== Klebsiella pneumoniae rplP, Large ribosomal subunit protein uL16 [A0A0H3H3W4] ==

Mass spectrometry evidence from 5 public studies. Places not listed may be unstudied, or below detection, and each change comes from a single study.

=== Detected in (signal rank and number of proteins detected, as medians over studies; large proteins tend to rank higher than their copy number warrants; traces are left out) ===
cultured cells [no. 210 of 1700 (5 studies, 55 to 580)]

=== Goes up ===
lyophilized vs flash-frozen cell pellets before bead-beating — cultured Klebsiella pneumoniae multi-drug resistant clinical isolate KC32 cells grown in LB broth — 4.1× (n=5)
lyophilized vs flash-frozen cell pellets before bead-beating — cultured Klebsiella pneumoniae multi-drug resistant clinical isolate KC89 cells grown in LB broth — 4.2× (n=3)